# Os07g0633600 protein (Os07g0633600), Oryza sativa

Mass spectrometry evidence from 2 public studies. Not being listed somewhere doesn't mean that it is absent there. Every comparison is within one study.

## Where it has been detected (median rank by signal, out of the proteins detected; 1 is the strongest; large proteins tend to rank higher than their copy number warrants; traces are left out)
seed — no. 3100 of 6000 (1 study)
leaf — no. 4400 of 7700 (2 studies, 4200 to 4700)

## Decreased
leaves of two-week-old hydroponically grown rice plants | 150 mM NaCl (12 h) vs untreated | 1.7× (n=3)